## Homo sapiens Heme oxygenase 1 (HMOX1) (entries 1 to 266 of 798)

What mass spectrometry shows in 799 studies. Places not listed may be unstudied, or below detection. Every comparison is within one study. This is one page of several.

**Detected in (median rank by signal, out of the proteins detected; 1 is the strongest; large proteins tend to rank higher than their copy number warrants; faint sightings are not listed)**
OV231 cells  #23 of 7200 (1 study)
iPSC-derived myoblasts  #86 of 5700 (1 study)
OV81.2 cells  #120 of 7200 (1 study)
spleen  #150 of 3200 (1 study)
kidney endothelial cells  #310 of 8500 (1 study)
maternal-fetal contact region  #120 of 1200 (1 study)
hepatocyte-like cells  #210 of 3300 (1 study)
stratum corneum  #220 of 3500 (1 study)
embryo  #130 of 1200 (1 study)
Patu-T cells  #240 of 2800 (1 study)
H1975 cells  #260 of 3000 (1 study)
endothelial cells  #310 of 4300 (1 study)
brain endothelial cells  #450 of 8500 (1 study)
A549-ACE2 cells (Homo sapiens with Severe acute respiratory syndrome-related coronavirus)  #390 of 5700 (1 study)
lung endothelial cells  #510 of 8500 (1 study)
jejunal enterocytes  #520 of 6200 (1 study)
UMRC-2 cells  #330 of 2400 (1 study)
articular chondrocytes  #430 of 4000 (2 studies, 400 to 460)
cardiac endothelial cells  #630 of 8400 (1 study)
bone marrow stromal stem cells  #440 of 3700 (1 study)
kidney tubules  #520 of 5000 (1 study)
internal thoracic artery endothelial cells  #410 of 3000 (1 study)
synovial fibroblasts  #360 of 2200 (3 studies, 180 to 860)
induced hepatocytes  #600 of 5900 (1 study)
JHOC-5 cells  #650 of 6900 (2 studies, 640 to 660)
A549 cells (Homo sapiens with Influenza A virus)  #690 of 7100 (4 studies, 470 to 1700)
proximal tubular epithelial cells  #660 of 6400 (1 study)
HUVEC-CS cells  #650 of 5900 (1 study)
glioblastoma primary cells  #480 of 3200 (1 study)
vertebra  #640 of 5700 (1 study)
endothelial colony forming cells  #770 of 8300 (1 study)
retinal pigment epithelium  #730 of 7100 (1 study)
pelvis  #640 of 5400 (1 study)
SUM159PT cells  #650 of 5600 (6 studies, 56 to 2100)
Expi293F cells  #520 of 3400 (1 study)
blastocyst  #680 of 5800 (1 study)
K029A cells  #750 of 6600 (1 study)
BeWo b30 cells  #600 of 4000 (1 study)
pelvis bone marrow  #700 of 5500 (1 study)
liver endothelial cells  #870 of 8400 (1 study)
jejunal mucosa  #770 of 6400 (1 study)
circulating osteoprogenitor cells  #520 of 2900 (1 study)
vertebra bone marrow  #720 of 5400 (1 study)
sonicate fluid  #510 of 2700 (1 study)
organotypic epidermis  #810 of 6700 (1 study)
THP-1 cells (Homo sapiens with Mycobacterium marinum)  #550 of 3100 (1 study)
colon submucosa/wall  #550 of 3000 (1 study)
dermal fibroblasts  #760 of 5700 (9 studies, middle half 510 to 1200)
renal proximal tubular epithelial cells  #880 of 7500 (1 study)
dermal microvascular endothelial cells  #840 of 6700 (2 studies, 270 to 1400)
A549-hACE2 cells  #860 of 6700 (1 study)
liver sinusoidal endothelial cells  #870 of 6800 (1 study)
A549 cells  #820 of 6200 (31 studies, middle half 540 to 1100)
brain microvascular endothelial cells  #740 of 4900 (5 studies, 410 to 1100)
renal proximal tubular epithelial cells (Homo sapiens with BK polyomavirus)  #920 of 7500 (1 study)
SK-MEL-28 cells  #900 of 7000 (2 studies, 750 to 1000)
cartilage chondrocytes  #600 of 3100 (1 study)
trophoblast stem cells  #780 of 5200 (2 studies, 620 to 940)
PEO1 cells  #860 of 6300 (1 study)
aortic endothelial cells  #850 of 6100 (2 studies, 550 to 1200)
microglia  #940 of 7200 (1 study)
cultured adipocytes  #860 of 6000 (1 study)
small intestine epithelium  #330 of 890 (1 study)
blood outgrowth endothelial cells  #1100 of 8300 (1 study)
A549-ACE2 cells  #890 of 5700 (3 studies, 340 to 1700)
A549 cells (Homo sapiens with Influenza B virus)  #860 of 5300 (1 study)
monocyte-derived dendritic cells  #540 of 2100 (1 study)
monocyte-derived mature dendritic cells  #740 of 3900 (1 study)
ChiPS4 cells  #740 of 3900 (1 study)
A549-hACE2 cells (Homo sapiens with Severe acute respiratory syndrome coronavirus 2)  #980 of 6700 (1 study)
MNT-1 cells  #910 of 5800 (2 studies, 870 to 950)
NCI-H2030 cells  #900 of 5600 (2 studies, 640 to 1200)
mature monocyte-derived dendritic cells  #740 of 3800 (1 study)
intestine  #620 of 2600 (1 study)
IMR-90 cells  #1000 of 7500 (1 study)
osteoblasts  #1000 of 7100 (1 study)
testicular peritubular cells  #620 of 2600 (2 studies, 480 to 760)
coronary artery endothelial cells  #860 of 4700 (3 studies, 240 to 2300)
skeletal muscle myotubes  #740 of 3400 (2 studies, 700 to 770)
hepatic progenitor cells  #730 of 3400 (1 study)
DKFZ-BT40 cells  #950 of 5600 (1 study)
1321N1 cells  #1300 of 11000 (1 study)
hepatic stellate cells  #1000 of 6400 (1 study)
SD-1 cells  #980 of 5700 (1 study)
A549 cells (Homo sapiens with Simian adenovirus Y25 with Severe acute respiratory syndrome coronavirus 2)  #1000 of 6400 (1 study)
naive pluripotent stem cells  #870 of 4300 (1 study)
Tig120 fibroblasts  #790 of 3500 (1 study)
skull  #880 of 4200 (2 studies, 760 to 990)
adipose-derived stem cells  #780 of 3100 (1 study)
neuroblastoma cells  #880 of 3800 (1 study)
monocytes  #770 of 2900 (4 studies, 710 to 1100)
macrophages  #860 of 3600 (2 studies, 730 to 1000)
tumor-associated macrophages  #1000 of 4700 (2 studies, 270 to 1700)
H1944 cells  #760 of 2700 (1 study)
SGBS preadipocytes  #760 of 2600 (1 study)
placenta barrier model  #1200 of 7000 (1 study)
A549 cells (Homo sapiens with Severe acute respiratory syndrome coronavirus 2)  #950 of 4100 (4 studies, 230 to 2600)
intermediate monocytes  #960 of 4100 (1 study)
trophectoderm-like cells  #1400 of 8600 (1 study)
SK-HEP-1 cells  #910 of 3600 (1 study)
bone marrow stromal cells  #800 of 2800 (2 studies, 590 to 1000)
A549 cells (Homo sapiens with Human adenovirus C serotype 5)  #1100 of 5600 (1 study)
bone marrow mesenchymal stem cells  #960 of 4000 (3 studies, 350 to 1600)
iPSC-derived microglia  #1200 of 6500 (3 studies, 690 to 1700)
A549-ACE2 cells (Homo sapiens with Severe acute respiratory syndrome coronavirus 2)  #1200 of 5700 (3 studies, 370 to 1500)
Huh1 cells  #1200 of 5900 (2 studies, 1000 to 1400)
umbilical vein endothelial cells  #1100 of 5400 (5 studies, 720 to 3800)
THP-1 macrophages  #1100 of 4800 (8 studies, middle half 980 to 1400)
myoblasts (Homo sapiens with Zika virus)  #910 of 3300 (1 study)
U-87 MG cells  #1400 of 7400 (3 studies, 260 to 2800)
epithelium overlying fibroblastic foci  #810 of 2500 (1 study)
myotubes  #980 of 3700 (2 studies, 440 to 1500)
meibomian gland carcinoma cells  #1000 of 3800 (1 study)
BT-549 cells  #1400 of 7000 (3 studies, 350 to 1600)
chorionic villi  #640 of 1500 (1 study)
myoblasts  #960 of 3400 (1 study)
kidney cortex  #1100 of 4600 (2 studies, 1000 to 1300)
iPSC-derived macrophages  #1200 of 5300 (3 studies, 880 to 1400)
duodenum  #610 of 1300 (2 studies, 590 to 640)
fibroblasts (Homo sapiens with human cytomegalovirus)  #1400 of 6600 (1 study)
tumor pericytes  #1300 of 5600 (1 study)
mature monocyte-derived dendritic cells (Homo sapiens with human herpesvirus 1)  #1100 of 3800 (1 study)
monocyte-derived mature dendritic cells (Homo sapiens with Human alphaherpesvirus 1)  #1100 of 3900 (1 study)
cardiac fibroblasts  #1100 of 3900 (1 study)
kidney  #1000 of 3600 (6 studies, 710 to 2400)
fibroblasts  #1300 of 5700 (6 studies, 600 to 3300)
293T cells (Homo sapiens with Severe acute respiratory syndrome coronavirus 2)  #1500 of 7600 (1 study)
mature monocyte-derived dendritic cells (Homo sapiens with human herpesvirus 2)  #1100 of 3800 (1 study)
HUVEC  #1400 of 6300 (6 studies, 630 to 4500)
HEK293T cells (Homo sapiens with Severe acute respiratory syndrome coronavirus 2)  #1300 of 5200 (1 study)
epithelial cells  #980 of 2900 (1 study)
BT40 cells  #1300 of 4600 (1 study)
KMS-34 cells  #1300 of 4700 (1 study)
451Lu cells  #1200 of 4000 (1 study)
head and neck squamous cell carcinoma tumor  #1800 of 9200 (1 study)
monocyte-derived macrophages  #1200 of 3900 (10 studies, middle half 940 to 1500)
primary hepatocytes  #1300 of 4900 (3 studies, 810 to 1400)
valve interstitial cells  #1700 of 7600 (1 study)
cholangiocytes  #1600 of 7500 (1 study)
bone marrow mesenchymal stromal cells  #1300 of 4800 (2 studies, 1000 to 1600)
monocyte-derived mature dendritic cells (Homo sapiens with Human alphaherpesvirus 2)  #1200 of 3900 (1 study)
brown adipocytes  #1100 of 3100 (1 study)
olfactory neuroepithelial cells  #1000 of 2900 (1 study)
skin fibroblasts  #1200 of 4100 (9 studies, middle half 780 to 1900)
epidermis  #740 of 1400 (2 studies, 410 to 1100)
iPSC-derived astrocytes  #1600 of 6800 (3 studies, 1500 to 3600)
HT-1080 cells  #1800 of 8200 (3 studies, 640 to 3500)
THP-1 macrophages (Homo sapiens with Vaccinia virus)  #1700 of 7200 (1 study)
carotid atherosclerotic plaque  #1300 of 4400 (1 study)
monocytes (Homo sapiens with Zika virus)  #1100 of 2800 (1 study)
RCC4 cells  #1600 of 6300 (1 study)
glioblastoma cells  #1600 of 6400 (5 studies, 900 to 4400)
alveoli  #760 of 1400 (1 study)
SK-OV-3 cells  #1300 of 4400 (2 studies, 1300 to 1400)
pleura  #1500 of 5500 (1 study)
ACH-3P cells  #1100 of 2600 (1 study)
mural thrombus  #870 of 1700 (1 study)
peripheral blood mononuclear cells  #1600 of 5900 (2 studies, 1400 to 1800)
hepatocytes  #1500 of 4800 (4 studies, 1200 to 2400)
THP-1 cells  #1400 of 4200 (8 studies, middle half 1100 to 3500)
SNU-387 cells  #1700 of 6300 (2 studies, 1300 to 2200)
NCI-H23 cells  #1700 of 6100 (2 studies)
dermal lymphatic endothelial cells  #1500 of 4600 (1 study)
UM-UC-3 cells  #1400 of 4100 (2 studies, 690 to 2100)
intestinal organoid monolayers (Homo sapiens with microbial community)  #1700 of 6300 (1 study)
kidney tubulointerstitium  #1800 of 6800 (1 study)
RKO cells  #1700 of 5900 (7 studies, 1400 to 2800)
HFFF-TERT fibroblasts (Homo sapiens with human cytomegalovirus)  #1700 of 5800 (1 study)
fibroblasts (Homo sapiens with Human betaherpesvirus 5)  #1900 of 6900 (1 study)
bladder cancer cell lines  #1600 of 4900 (1 study)
HFF-1 cells (Homo sapiens with Human betaherpesvirus 5)  #1600 of 5100 (1 study)
GAMG cells  #1900 of 7000 (2 studies, 1900 to 2000)
adipocytes  #1400 of 3700 (2 studies, 800 to 2000)
Huh7 cells  #2000 of 7500 (8 studies, middle half 1900 to 2500)
lymph node perfusate  #900 of 1500 (1 study)
293T cells  #1700 of 5400 (2 studies, 1500 to 2000)
breast  #1800 of 5900 (3 studies, 660 to 2900)
H4 neuroglioma cells  #1400 of 3500 (1 study)
Huh7 cells (Homo sapiens with Severe acute respiratory syndrome coronavirus 2)  #1800 of 5900 (2 studies, 1800 to 1900)
skull bone marrow  #1600 of 4300 (1 study)
liver  #1700 of 4800 (18 studies, middle half 1300 to 1800)
intestinal epithelial cell monolayers  #1800 of 5500 (1 study)
T24 cells  #1600 of 4400 (4 studies, 950 to 4300)
MDA-MB-468 cells  #2600 of 11000 (1 study)
pancreatic cancer cells  #1900 of 6300 (3 studies, 1800 to 2900)
AC16 cells  #2000 of 6500 (2 studies, 1900 to 2100)
ERα-CALUX cells  #1700 of 4700 (1 study)
granulosa cells  #1800 of 5200 (2 studies, 1300 to 2300)
bronchoalveolar lavage fluid  #1700 of 4600 (1 study)
HFF-1 cells  #1700 of 4700 (4 studies, 1200 to 2100)
Hs 578T cells  #1900 of 5600 (2 studies, 1800 to 2000)
lung adenocarcinoma cells  #2200 of 7100 (2 studies, 1900 to 2400)
HFF-1 cells (Homo sapiens with Monkeypox virus)  #1400 of 3000 (1 study)
ileum  #1500 of 3500 (1 study)
induced pluripotent stem cells  #2200 of 7500 (16 studies, middle half 1900 to 2500)
RPTEC/TERT1 cells  #1600 of 4000 (1 study)
bone marrow mesenchymal progenitor cells  #1500 of 3500 (1 study)
Panc-1 cells  #2100 of 6600 (5 studies, 830 to 3200)
HepG2 cells  #2000 of 6000 (20 studies, middle half 1500 to 2500)
HPNE cells  #1800 of 4900 (1 study)
VL-17A cells  #2100 of 6100 (1 study)
HEK293T cells  #2100 of 6300 (28 studies, middle half 1500 to 3000)
AGS cells  #1900 of 5300 (3 studies, 1300 to 2700)
AC16 cells (Homo sapiens with Severe acute respiratory syndrome coronavirus 2)  #1800 of 4400 (1 study)
HepAD38 cells  #1800 of 4400 (1 study)
LX-2 cells  #2300 of 7300 (2 studies, 1500 to 3100)
kidney tubular epithelial cells  #2600 of 9200 (1 study)
foreskin fibroblasts  #1500 of 3000 (3 studies, 1400 to 1500)
LS1034 cells  #2400 of 7900 (1 study)
melanoma  #2300 of 7300 (3 studies, 2000 to 4500)
HFE145 cells  #1300 of 2400 (1 study)
chronic lymphocytic leukemia cells  #1700 of 3800 (3 studies, 1400 to 1700)
amniotic fluid cells  #1400 of 2700 (1 study)
intrahepatic cholangiocarcinoma cell lines  #1400 of 2700 (1 study)
lung microvascular endothelial cells  #1900 of 4600 (1 study)
HFFF-TERT fibroblasts (Homo sapiens with Human betaherpesvirus 5)  #2400 of 7000 (2 studies, 1900 to 2800)
OE19 cells  #1600 of 3200 (1 study)
mesenchymal stem cells  #2000 of 5100 (2 studies, 1800 to 2300)
Huh7 xenograft tumor (Homo sapiens with Mus musculus)  #1900 of 4400 (1 study)
HFFF2 cells (Homo sapiens with Human betaherpesvirus 5)  #2400 of 6800 (1 study)
HepaRG cells  #1400 of 2200 (1 study)
placental villi  #1700 of 3200 (1 study)
skin  #1700 of 3400 (9 studies, middle half 800 to 1800)
bile duct  #2000 of 4600 (1 study)
Caco-2 cells  #2200 of 5700 (4 studies, 1600 to 4500)
esophagus  #2300 of 5800 (3 studies, 2200 to 3300)
prostate tumor orthograft (Homo sapiens with Mus musculus)  #1600 of 2700 (1 study)
lung  #2300 of 5800 (5 studies, 700 to 2900)
small airway  #1600 of 2600 (1 study)
tonsil  #2200 of 5000 (1 study)
U2OS cells  #2500 of 6400 (15 studies, middle half 1900 to 3100)
3D bone model  #1800 of 3300 (1 study)
subcutaneous adipose tissue  #1900 of 3900 (3 studies, 1500 to 2400)
differentiated neural progenitor cells  #2400 of 5900 (1 study)
melanoma tumor  #1600 of 2700 (1 study)
mitral valve  #1700 of 3000 (1 study)
Merkel cell carcinoma xenograft tumor (Homo sapiens with Mus musculus)  #3200 of 11000 (1 study)
liver metastasis  #2600 of 7000 (1 study)
colon  #2100 of 4600 (4 studies, 1700 to 3500)
cultured cancer cells  #2800 of 8300 (1 study)
colon goblet cells  #2600 of 6800 (1 study)
colon organoids  #2700 of 7400 (1 study)
C3A cells  #1800 of 3400 (1 study)
HCT116 cells  #2400 of 6000 (23 studies, middle half 1700 to 3200)
H441 cells  #2700 of 7600 (3 studies, 1900 to 3100)
DU145 cells  #2500 of 6200 (2 studies, 2200 to 2900)
skin organoid epidermis  #2700 of 7100 (1 study)
OMM2.5 cells  #1900 of 3400 (1 study)
bone marrow plasma cells  #2300 of 4900 (2 studies, 1200 to 3400)
placental villi (Homo sapiens with Zika virus)  #1900 of 3200 (1 study)
MRC-5 cells  #2300 of 4700 (2 studies, 1200 to 3400)
NCI-H1975 cells  #3000 of 7900 (1 study)
Flp-In T-REx 293 cells  #3000 of 8300 (1 study)
oral squamous cell carcinoma  #2300 of 4600 (1 study)
CuFi-5 cells  #2000 of 3700 (1 study)
HFFF-TERT fibroblasts (Homo sapiens with Vaccinia virus)  #2800 of 6900 (2 studies, 2100 to 3500)
HFFF-TERT fibroblasts  #2800 of 6900 (2 studies, 1900 to 3600)
neutrophils  #2100 of 3800 (2 studies, 1100 to 3000)
NCI-H1650 cells  #2000 of 3300 (1 study)
AML blasts  #2600 of 5800 (2 studies)
astrocytes (Homo sapiens with Human immunodeficiency virus 1 with Severe acute respiratory syndrome coronavirus 2)  #2600 of 5600 (1 study)
Huh7 cells (Homo sapiens with SARS coronavirus)  #2800 of 6500 (1 study)
ARPE-19 cells  #3200 of 8300 (1 study)
cardiac microtissue  #2000 of 3300 (1 study)
Caco-2 cells (Homo sapiens with Severe acute respiratory syndrome coronavirus 2)  #2500 of 5100 (4 studies, 2000 to 3200)
HLE-B3 cells  #2400 of 4600 (1 study)